== Serine/arginine-rich splicing factor RS41 (RS41) in Arabidopsis thaliana ==

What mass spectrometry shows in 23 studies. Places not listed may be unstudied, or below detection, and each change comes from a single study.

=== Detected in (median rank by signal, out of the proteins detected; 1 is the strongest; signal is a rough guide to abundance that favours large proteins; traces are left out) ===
- embryo [#320 of 1900 (1 study)]
- root [#1500 of 6600 (5 studies, 710 to 3900)]
- seedling [#1500 of 6000 (6 studies, 1500 to 2700)]
- whole plant [#2000 of 8500 (2 studies, 1100 to 3000)]
- shoot [#1800 of 4100 (2 studies, 1500 to 2100)]
- seed [#3100 of 7800 (1 study)]

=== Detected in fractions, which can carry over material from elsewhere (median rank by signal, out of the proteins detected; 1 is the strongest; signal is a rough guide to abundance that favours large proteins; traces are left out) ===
- inflorescence, nuclei-enriched extract [#520 of 3200 (1 study)]
- leaf, thylakoid membranes [#480 of 2000 (1 study)]
- cell suspension culture, soluble fraction [#1700 of 6000 (1 study)]

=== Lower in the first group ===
- Arabidopsis thaliana Col-0 plants | nitrogen starvation vs control with nitrogen | 6.2-fold (n=4)
- Arabidopsis thaliana plants | nitrogen starvation vs control with nitrogen, in atg5 knockout | 9.9-fold (n=4)
- Arabidopsis thaliana plants | nitrogen starvation vs control with nitrogen, in atg7 knockout | 11-fold (n=4)
- Arabidopsis thaliana plants | nitrogen starvation vs control with nitrogen, in atg8 nine-gene mutant | 10-fold (n=4)

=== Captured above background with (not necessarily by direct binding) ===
- oligo(dT) RNA interactome capture pull-downs from leaves of mature Arabidopsis thaliana Col-0 plants | UV crosslinked vs non-crosslinked oligo(dT) capture | quantified only in UV crosslinked (n=4)
- anti-GFP pull-downs from leaves of adult Arabidopsis thaliana plants inoculated with Pseudomonas syringae pv. tomato DC3000 hrcC- | YFP-RH3 pull-down vs untransformed control, Pst DC3000 hrcC- inoculated | quantified only in RH3 hrcC- (n=3)
- pull-downs with beads from nucleoplasmic protein extract of Arabidopsis thaliana | AtGRP7 RNA-bait pull-down vs empty beads | 5.2-fold (n=4)
- AtGRP7 RNA-bait pull-downs from nuclear protein extract of Arabidopsis thaliana seedlings vs empty-bead pull-downs from nuclear protein extract of Arabidopsis thaliana seedlings | AtGRP7 RNA bait pull-down vs empty beads | 6.2-fold (n=4)
- streptavidin pull-downs from 10-day-old Arabidopsis thaliana seedlings | ACINUS-TurboID vs TurboID-YFP control | 4.2-fold (n=3)
- streptavidin pull-downs from 10-day-old Arabidopsis thaliana seedlings | PININ-TurboID vs TurboID-YFP control | 4-fold (n=3)
- streptavidin pull-downs from 10-day-old Arabidopsis thaliana seedlings | SR45-TurboID vs TurboID-YFP control | 3.9-fold (n=3)

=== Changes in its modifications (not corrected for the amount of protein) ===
- S239 phosphorylation (P92966): Arabidopsis thaliana suspension cell cultures | phosphate vs phosphate-starved | quantified only in starved (n=4)
- S272 phosphorylation (P92966): Arabidopsis thaliana suspension cell cultures | phosphate vs phosphate-starved | 2.4-fold lower (n=4)
- S274 phosphorylation (P92966): Arabidopsis thaliana suspension cell cultures | phosphate vs phosphate-starved | 3-fold lower (n=4)
- S316 phosphorylation (P92966): Arabidopsis thaliana suspension cell cultures | phosphate vs phosphate-starved | 2-fold lower (n=4)
- S324 phosphorylation (P92966): Arabidopsis thaliana suspension cell cultures | phosphate vs phosphate-starved | 2.1-fold lower (n=4)
- S349 phosphorylation (P92966): leaves of Arabidopsis thaliana plants grown on agar medium under short days, harvested at the end of the night | pck2 knockdown vs wild type | 12-fold higher (n=3)
- Y278 phosphorylation (P92966): Arabidopsis thaliana suspension cell cultures | phosphate vs phosphate-starved | 4-fold lower (n=4)